Charged multivesicular body protein 5 (CHMP5) in Equus caballus [A0A5F5PNR8]

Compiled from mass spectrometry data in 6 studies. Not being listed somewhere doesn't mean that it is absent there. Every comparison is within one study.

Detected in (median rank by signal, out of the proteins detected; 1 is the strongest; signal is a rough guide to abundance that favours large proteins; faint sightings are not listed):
superficial digital flexor tendon: rank 1800 of 4600 (1 study)
articular cartilage: rank 1600 of 3000 (1 study)
myofibroblasts: rank 1800 of 3200 (1 study)
right atrium: rank 2000 of 3900 (2 studies, 1700 to 2300)
left ventricle: rank 2000 of 3600 (2 studies, 1700 to 2400)
left atrium: rank 1900 of 3100 (3 studies, 720 to 2500)
right ventricle: rank 2500 of 4600 (1 study)
common digital extensor tendon: rank 2400 of 3800 (1 study)